Title: LOC_Os03g05740, Os03g0151900 protein, Oryza sativa

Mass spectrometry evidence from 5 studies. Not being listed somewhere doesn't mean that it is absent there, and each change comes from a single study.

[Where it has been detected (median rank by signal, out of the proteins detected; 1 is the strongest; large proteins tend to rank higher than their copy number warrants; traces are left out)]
  shoot (Oryza sativa with Rhizoctonia solani) — rank 1800 of 4300 (1 study)
  shoot — rank 1800 of 4300 (1 study)
  leaf — rank 2900 of 6200 (3 studies, 1700 to 6800)

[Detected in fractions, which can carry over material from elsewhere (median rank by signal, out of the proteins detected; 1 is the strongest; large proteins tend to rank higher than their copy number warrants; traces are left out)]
  leaf, plasma membrane — rank 500 of 2000 (1 study)
  shoot, extracellular vesicles — rank 980 of 3900 (1 study)